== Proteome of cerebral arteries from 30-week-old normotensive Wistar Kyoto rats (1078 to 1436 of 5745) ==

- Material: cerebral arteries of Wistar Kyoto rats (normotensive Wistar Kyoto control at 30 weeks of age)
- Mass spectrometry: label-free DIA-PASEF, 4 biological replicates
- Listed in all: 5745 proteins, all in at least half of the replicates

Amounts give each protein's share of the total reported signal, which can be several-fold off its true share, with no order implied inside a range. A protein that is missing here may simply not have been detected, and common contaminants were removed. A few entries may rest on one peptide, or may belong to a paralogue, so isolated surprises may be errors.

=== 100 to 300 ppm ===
AABR07021465.2; Alanine--tRNA ligase, cytoplasmic (Aars1) [P50475]; Alanyl-tRNA editing protein Aarsd1 (Aarsd1) [Q5XI97]; Abca8a; Iron-sulfur clusters transporter ABCB7, mitochondrial (Abcb7) [Q704E8]; ATP-binding cassette sub-family D member 3 (Abcd3) [P16970]; Putative protein-lysine deacylase ABHD14B (Abhd14b) [Q6DGG1]; Phosphatidylserine lipase ABHD16A (Abhd16a) [Q6MG55]; AC098459.1; Short/branched chain specific acyl-CoA dehydrogenase, mitochondrial (Acadsb) [P70584]; ATP-citrate synthase (Acly) [P16638]; Acyl-coenzyme A thioesterase 2, mitochondrial (Acot2) [O55171]; Acsf3; Actr10; Disintegrin and metalloproteinase domain-containing protein 10 (Adam10) [Q10743]; Adipoq; Adss; Afg3l2; Agl; Ahsa1; Alpha-2-HS-glycoprotein (Ahsg) [P24090]; Aifm3; Aimp1; Adenylate kinase 2, mitochondrial (Ak2) [P29410]; A-kinase anchor protein 12 (Akap12) [Q5QD51]; A-kinase anchor protein 2 (Akap2) [Q5U301]; Aminopeptidase N (Anpep) [P15684].
Ap2a1; AP-2 complex subunit sigma (Ap2s1) [P62744]; Beta-2-glycoprotein 1 (Apoh) [P26644]; Apool; Aquaporin-4 (Aqp4) [P47863]; Coatomer subunit delta (Arcn1) [Q66H80]; Rho guanine nucleotide exchange factor 1 (Arhgef1) [Q9Z1I6]; Beta-arrestin-1 (Arrb1) [P29066]; Arylsulfatase B (Arsb) [P50430]; Argininosuccinate synthase (Ass1) [P09034]; Atp13a1; Plasma membrane calcium-transporting ATPase 1 (Atp2b1) [P11505]; V-type proton ATPase subunit B, brain isoform (Atp6v1b2) [P62815]; Atp6v1h; Brain acid soluble protein 1 (Basp1) [Q05175]; Branched-chain alpha-ketoacid dehydrogenase kinase (Bckdk) [Q00972]; D-beta-hydroxybutyrate dehydrogenase, mitochondrial (Bdh1) [P29147]; BET1 homolog (Bet1) [Q62896]; Bpgm; Brk1; Basigin (Bsg) [P26453]; Complement component 1 Q subcomponent-binding protein, mitochondrial (C1qbp) [O35796]; Carbonic anhydrase 1 (Ca1) [B0BNN3]; Voltage-dependent calcium channel subunit alpha-2/delta-1 (Cacna2d1) [P54290]; Calcium/calmodulin-dependent protein kinase type II subunit delta (Camk2d) [P15791]; Adenylyl cyclase-associated protein 2 (Cap2) [P52481]; Calpain-1 catalytic subunit (Capn1) [P97571].
Caprin-1 (Caprin1) [Q5M9G3]; F-actin-capping protein subunit alpha-1 (Capza1) [B2GUZ5]; Calpastatin (Cast) [P27321]; Copper chaperone for superoxide dismutase (Ccs) [Q9JK72]; CD151 antigen (Cd151) [Q9QZA6]; Cd163; OX-2 membrane glycoprotein (Cd200) [P04218]; Hsp90 co-chaperone Cdc37 (Cdc37) [Q63692]; CDP-diacylglycerol--inositol 3-phosphatidyltransferase (Cdipt) [P70500]; Cyclin-dependent kinase 4 (Cdk4) [P35426]; Chd4; Chitinase domain-containing protein 1 (Chid1) [A0JPQ9]; Chmp4b; Citron rho-interacting kinase (Cit) [E9PSL7]; CCHC-type zinc finger nucleic acid binding protein (Cnbp) [P62634]; Cnih4; Cnpy3; Col15a1; Col28a1; Col6a2; Catechol O-methyltransferase (Comt) [P22734]; COP9 signalosome complex subunit 3 (Cops3) [Q68FW9]; COP9 signalosome complex subunit 4 (Cops4) [Q68FS2]; COP9 signalosome complex subunit 8 (Cops8) [Q6P4Z9]; Cytochrome c oxidase subunit 5A, mitochondrial (Cox5a) [P11240]; Cyclic AMP-responsive element-binding protein 3-like protein 1 (Creb3l1) [Q66HA2]; Crk-like protein (Crkl) [Q5U2U2].
Dihydropyrimidinase-related protein 1 (Crmp1) [Q62950]; Alpha-crystallin A chain (Cryaa) [P24623]; Cold shock domain-containing protein E1 (Csde1) [P18395]; Cse1l; Tyrosine-protein kinase CSK (Csk) [P32577]; Cathepsin S (Ctss) [Q02765]; Protein CutA (Cuta) [Q6MGD0]; Cyfip1; Cytochrome P450 2D4 (Cyp2d4) [Q64680]; CXXC motif containing zinc binding protein (Czib) [Q498R7]; Dolichyl-diphosphooligosaccharide--protein glycosyltransferase subunit DAD1 (Dad1) [P61805]; Dephospho-CoA kinase domain-containing protein (Dcakd) [Q6AY55]; DNA damage-binding protein 1 (Ddb1) [Q9ESW0]; ATP-dependent RNA helicase DDX1 (Ddx1) [Q641Y8]; 2,4-dienoyl-CoA reductase [(3E)-enoyl-CoA-producing], mitochondrial (Decr1) [Q64591]; Protein DEK (Dek) [Q6AXS3]; DnaJ homolog subfamily B member 6 (Dnajb6) [Q6AYU3]; Dpm1; Dipeptidyl peptidase 4 (Dpp4) [P14740]; Cytoplasmic dynein 1 light intermediate chain 1 (Dync1li1) [Q9QXU8]; Dynein light chain 2, cytoplasmic (Dynll2) [Q78P75]; Dynein light chain roadblock-type 1 (Dynlrb1) [P62628]; Efemp2; Eukaryotic translation initiation factor 2 subunit 3, X-linked (Eif2s3) [P81795]; Eukaryotic translation initiation factor 3 subunit B (Eif3b) [Q4G061]; Eukaryotic translation initiation factor 3 subunit C (Eif3c) [B5DFC8]; Eif3f.
Eukaryotic translation initiation factor 6 (Eif6) [Q3KRD8]; Elongator complex protein 1 (Elp1) [Q8VHU4]; Emc1; Eps15l1; Exoc1; Exoc6b; Four and a half LIM domains protein 2 (Fhl2) [O35115]; Fhl3; Peptidyl-prolyl cis-trans isomerase FKBP4 (Fkbp4) [Q9QVC8]; Fn3krp; Protein farnesyltransferase/geranylgeranyltransferase type-1 subunit alpha (Fnta) [Q04631]; Fry; Fascin (Fscn1) [P85845]; Follistatin-related protein 1 (Fstl1) [Q62632]; Fundc2; Fus; Frizzled-2 (Fzd2) [Q08464]; G3bp2; Gart; Gbe1; Vitamin K-dependent gamma-carboxylase (Ggcx) [O88496]; Glutaredoxin-3 (Glrx3) [Q9JLZ1]; Glrx5; Glutaminase kidney isoform, mitochondrial (Gls) [P13264]; Guanine nucleotide-binding protein subunit beta-4 (Gnb4) [O35353]; Golgi integral membrane protein 4 (Golim4) [Q5BJK8]; Golgi SNAP receptor complex member 2 (Gosr2) [O35165].
Gpaa1; COP9 signalosome complex subunit 1 (Gps1) [P97834]; Gpx8; GrpE protein homolog 1, mitochondrial (Grpel1) [P97576]; Glutathione S-transferase Mu 2 (Gstm2) [P08010]; Glutathione S-transferase theta-2 (Gstt2) [P30713]; Maleylacetoacetate isomerase (Gstz1) [P57113]; Guanylate cyclase soluble subunit alpha-1 (Gucy1a1) [P19686]; Guanylate cyclase soluble subunit beta-1 (Gucy1b1) [P20595]; Histone H1.4 (H1-4) [P15865]; Hyaluronan and proteoglycan link protein 1 (Hapln1) [P03994]; Hbb-b2; Hebp1; Adenosine 5'-monophosphoramidase HINT1 (Hint1) [P62959]; Hltf; Hydroxymethylglutaryl-CoA synthase, mitochondrial (Hmgcs2) [P22791]; Heterogeneous nuclear ribonucleoprotein A1 (Hnrnpa1) [P04256]; Heterogeneous nuclear ribonucleoprotein F (Hnrnpf) [Q794E4]; Hnrnpll; Hnrnpul1; Hnrnpul2; Heterochromatin protein 1-binding protein 3 (Hp1bp3) [Q6P747]; Hippocalcin-like protein 1 (Hpcal1) [P62749]; Peroxisomal multifunctional enzyme type 2 (Hsd17b4) [P97852]; Hydroxysteroid dehydrogenase-like protein 2 (Hsdl2) [Q4V8F9]; Hspa12a; Hspa12b.
Heat shock protein beta-8 (Hspb8) [Q9EPX0]; Icam2; Insulin-degrading enzyme (Ide) [P35559]; Igtp; Inhibitor of nuclear factor kappa-B kinase-interacting protein (Ikbip) [Q5EAJ6]; Inositol monophosphatase 1 (Impa1) [P97697]; Inosine-5'-monophosphate dehydrogenase 2 (Impdh2) [E9PU28]; Ipo5; Inositol-3-phosphate synthase 1 (Isyna1) [Q6AYK3]; Itga9; Junctional adhesion molecule C (Jam3) [Q68FQ2]; Kank4; Kctd12; Kdsr; KH domain-containing, RNA-binding, signal transduction-associated protein 1 (Khdrbs1) [Q91V33]; Far upstream element-binding protein 2 (Khsrp) [Q99PF5]; Kif3a; GTPase KRas (Kras) [P08644]; Lars1; Mitochondrial proton/calcium exchanger protein (Letm1) [Q5XIN6]; Lysophosphatidic acid receptor 1 (Lpar1) [P61794]; Leucine-rich repeat flightless-interacting protein 1 (Lrrfip1) [Q66HF9]; Lsm6; Ltbp4; Mesencephalic astrocyte-derived neurotrophic factor (Manf) [P0C5H9]; Mapkapk2; Myristoylated alanine-rich C-kinase substrate (Marcks) [P30009].
Mcee; NADP-dependent malic enzyme (Me1) [P13697]; Me3; Mediator of RNA polymerase II transcription subunit 24 (Med24) [Q4V8B3]; Methionine aminopeptidase 2 (Metap2) [P38062]; Mitochondrial fission factor (Mff) [Q4KM98]; Monoglyceride lipase (Mgll) [Q8R431]; ER membrane protein complex subunit 5 (Mmgt1) [B5DF51]; Mmut; Mannosyl-oligosaccharide glucosidase (Mogs) [O88941]; Large ribosomal subunit protein mL46 (Mrpl46) [Q5RK00]; Mrpl58; Mitochondrial peptide methionine sulfoxide reductase (Msra) [Q923M1]; Mtap; Mitochondrial amidoxime reducing component 2 (Mtarc2) [O88994]; Mtch1; C-1-tetrahydrofolate synthase, cytoplasmic (Mthfd1) [P27653]; Mthfs; Mydgf; Nans; Ncoa7; NADH dehydrogenase [ubiquinone] 1 alpha subcomplex subunit 11 (Ndufa11) [Q80W89]; Ndufa7; Ndufb11; Ndufc1; Ndufs5; Neurofilament heavy polypeptide (Nefh) [P16884].
Neurofilament medium polypeptide (Nefm) [P12839]; Omega-amidase NIT2 (Nit2) [Q497B0]; Neurolysin, mitochondrial (Nln) [P42676]; Nomo1; Nitric oxide synthase 3 (Nos3) [Q62600]; Neurogenic locus notch homolog protein 3 (Notch3) [Q9R172]; NSFL1 cofactor p47 (Nsfl1c) [O35987]; ADP-sugar pyrophosphatase (Nudt5) [Q6AY63]; Numa1; Nuclear pore complex protein Nup93 (Nup93) [Q66HC5]; Olfactomedin-like protein 1 (Olfml1) [Q66H86]; Protein kinase C and casein kinase substrate in neurons protein 1 (Pacsin1) [Q9Z0W5]; Platelet-activating factor acetylhydrolase IB subunit alpha2 (Pafah1b2) [O35264]; Pald1; Calmodulin regulator protein PCP4 (Pcp4) [P63055]; ProSAAS (Pcsk1n) [Q9QXU9]; Programmed cell death protein 10 (Pdcd10) [Q6NX65]; cGMP-specific 3',5'-cyclic phosphodiesterase (Pde5a) [O54735]; Protein disulfide-isomerase A5 (Pdia5) [Q5I0H9]; Sister chromatid cohesion protein PDS5 homolog B (Pds5b) [Q6TRW4]; Pfdn1; Prefoldin subunit 2 (Pfdn2) [B0BN18]; Profilin-2 (Pfn2) [Q9EPC6]; Phosphoglucomutase-1 (Pgm1) [P38652]; Pgm2; Membrane-associated progesterone receptor component 2 (Pgrmc2) [Q5XIU9]; PHD finger-like domain-containing protein 5A (Phf5a) [P83871].
Phosphatidylinositol-binding clathrin assembly protein (Picalm) [O55012]; Pirin (Pir) [Q5M827]; Pithd1; Plasminogen receptor (KT) (Plgrkt) [D4ACN8]; Plxnb1; Pmm2; Mitochondrial-processing peptidase subunit alpha (Pmpca) [P20069]; Ppa1; Ppfibp1; Protein phosphatase 1 regulatory subunit 7 (Ppp1r7) [Q5HZV9]; Ppp2r5a; Interferon-inducible double-stranded RNA-dependent protein kinase activator A (Prkra) [Q4V8C7]; Proz; Paired mesoderm homeobox protein 1 (Prrx1) [P63014]; Peroxiredoxin-like 2A (Prxl2a) [Q6AXX6]; Proteasome subunit alpha type-4 (Psma4) [P21670]; Proteasome subunit beta type-5 (Psmb5) [P28075]; 26S proteasome regulatory subunit 4 (Psmc1) [P62193]; 26S proteasome regulatory subunit 6A (Psmc3) [Q63569]; Psmd12; Psmd14; Psmd4; Psmd6; Ptk7; Pleiotrophin (Ptn) [P63090]; Receptor-type tyrosine-protein phosphatase alpha (Ptpra) [Q03348]; Pyridine nucleotide-disulfide oxidoreductase domain-containing protein 2 (Pyroxd2) [Q68FT3].
Glutamine--tRNA ligase (Qars1) [Q66H61]; Dihydropteridine reductase (Qdpr) [P11348]; Ras-related protein Rab-27A (Rab27a) [P23640]; Ras-related protein Ral-B (Ralb) [P36860]; Rho-associated protein kinase 2 (Rock2) [Q62868]; Large ribosomal subunit protein eL19 (Rpl19) [P84100]; Large ribosomal subunit protein eL27 (Rpl27) [P61354]; Large ribosomal subunit protein P1 (Rplp1) [P19944]; Rtraf; SUMO-activating enzyme subunit 1 (Sae1) [Q6AXQ0]; Sorting and assembly machinery component 50 homolog (Samm50) [Q6AXV4]; SAP domain-containing ribonucleoprotein (Sarnp) [Q498U4]; Ribosome maturation protein SBDS (Sbds) [Q5RK30]; Secretory carrier-associated membrane protein 1 (Scamp1) [P56603]; Lysosome membrane protein 2 (Scarb2) [P27615]; Sterol carrier protein 2 (Scp2) [P11915]; Syntenin-1 (Sdcbp) [Q9JI92]; Sdf2; Protein SEC13 homolog (Sec13) [Q5XFW8]; Sec61b; Sec62; Septin-4 (Septin4) [A0A096MJN4]; Epsilon-sarcoglycan (Sgce) [Q6YAT4]; Endophilin-A2 (Sh3gl1) [O35964]; Endophilin-A1 (Sh3gl2) [O35179]; Shmt2; NAD-dependent protein deacylase sirtuin-5, mitochondrial (Sirt5) [Q68FX9].
Long-chain fatty acid transport protein 1 (Slc27a1) [P97849]; Slc30a9; Sodium-coupled neutral amino acid transporter 3 (Slc38a3) [Q9JHZ9]; Choline transporter-like protein 1 (Slc44a1) [Q8VII6]; Slirp; Slit homolog 3 protein (Slit3) [O88280]; Smpdl3b; Snrnp70; Snx12; Snx2; Sorting nexin-5 (Snx5) [B1H267]; Sortilin (Sort1) [O54861]; Specc1; Srp9; Lupus La protein homolog (Ssb) [P38656]; Ssr2; Signal transducer and activator of transcription 3 (Stat3) [P52631]; Serine/threonine-protein kinase 24 (Stk24) [B0LT89]; Striatin-3 (Strn3) [P58405]; E3 ubiquitin-protein ligase CHIP (Stub1) [A6HD62]; Syntaxin-12 (Stx12) [G3V7P1]; Sun1; Sulfite oxidase, mitochondrial (Suox) [Q07116]; Susd5; Antigen peptide transporter 2 (Tap2) [P36372]; Threonine--tRNA ligase 1, cytoplasmic (Tars1) [Q5XHY5]; Tbc1d1.
Tbcb; Tcerg1; Tent5a; Thsd4; Mitochondrial import inner membrane translocase subunit Tim13 (Timm13) [P62076]; Tln2; Tm9sf3; Transmembrane protein 11, mitochondrial (Tmem11) [B0BN86]; Thioredoxin-related transmembrane protein 2 (Tmx2) [Q5XIK2]; Tom1l2; Mitochondrial import receptor subunit TOM40B (Tomm40l) [A4F267]; Mitochondrial import receptor subunit TOM70 (Tomm70) [Q75Q39]; Torsin-1A-interacting protein 1 (Tor1aip1) [Q5PQX1]; Tripeptidyl-peptidase 1 (Tpp1) [Q9EQV6]; Cdc42-interacting protein 4 (Trip10) [P97531]; Trip6; Translin-associated protein X (Tsnax) [Q9JHB5]; Tspan9; Tubulin beta-3 chain (Tubb3) [Q4QRB4]; U2af2; Ube2m; Ubiquitin-conjugating enzyme E2 variant 2 (Ube2v2) [Q7M767]; Ubr1; Ubiquitin-fold modifier-conjugating enzyme 1 (Ufc1) [Q6BBI8]; Protein unc-45 homolog A (Unc45a) [Q32PZ3]; Upf2; Usp14.
Usp5; Vesicle-associated membrane protein 8 (Vamp8) [Q9WUF4]; Vacuolar protein sorting-associated protein 45 (Vps45) [O08700]; Vwa8; Wdr48; Exportin-1 (Xpo1) [Q80U96]; Zbtb8os; Zfp62.